RAN1, GTP-binding nuclear protein, Chlamydomonas reinhardtii [A8IRX5]

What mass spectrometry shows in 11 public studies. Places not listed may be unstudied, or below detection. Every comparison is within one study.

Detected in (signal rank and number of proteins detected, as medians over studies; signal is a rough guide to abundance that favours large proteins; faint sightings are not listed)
• cultured cells — no. 290 of 1900 (10 studies, middle half 260 to 370)

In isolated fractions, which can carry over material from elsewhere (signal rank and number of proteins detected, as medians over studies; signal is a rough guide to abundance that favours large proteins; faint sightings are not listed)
• cultured cells, extracellular vesicles — no. 350 of 1400 (1 study)

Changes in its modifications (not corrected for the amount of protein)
• T8 phosphorylation (CHLRE_03g191050v5): Chlamydomonas reinhardtii cells grown photoautotrophically in TP medium (strains CC-124, CC-125 and CC-4375 IFT46::YFP); high light for 24 h vs normal light: 2.4-fold higher (n=12)